## UBE1L2, Ubiquitin-activating enzyme E1-like 2, isoform CRA_a, Homo sapiens

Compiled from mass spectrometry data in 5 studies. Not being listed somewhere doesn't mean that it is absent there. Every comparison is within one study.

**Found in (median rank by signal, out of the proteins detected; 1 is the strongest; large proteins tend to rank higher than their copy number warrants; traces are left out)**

  liver microtissues [no. 280 of 1300 (1 study)]
  coronary artery smooth muscle cells [no. 970 of 3600 (2 studies, 940 to 1000)]
  hTERT-BJ-5ta fibroblasts [no. 1000 of 2300 (1 study)]

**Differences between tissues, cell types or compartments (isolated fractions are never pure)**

  laser-microdissected formalin-fixed paraffin-embedded lung sections from people with idiopathic pulmonary fibrosis | blood vessels vs alveoli | 3.1x higher (n=3)